## SERPIN domain-containing protein (SERPINA1), Oryctolagus cuniculus [A0A5F9CCV3]

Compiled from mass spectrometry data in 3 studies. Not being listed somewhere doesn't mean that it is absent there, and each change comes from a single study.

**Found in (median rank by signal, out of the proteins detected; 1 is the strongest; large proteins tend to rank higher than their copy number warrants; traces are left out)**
heart left ventricle	#190 of 4300 (1 study)
liver	#540 of 1100 (1 study)
liver (Oryctolagus cuniculus with Rabbit haemorrhagic disease virus)	#750 of 1200 (1 study)

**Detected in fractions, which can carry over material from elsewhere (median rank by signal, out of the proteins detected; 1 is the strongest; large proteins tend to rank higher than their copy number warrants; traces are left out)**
blood serum, depleted of abundant proteins	#9 of 310 (1 study)
blood serum, depleted of abundant proteins (Oryctolagus cuniculus with Schistosoma japonicum)	#9 of 280 (1 study)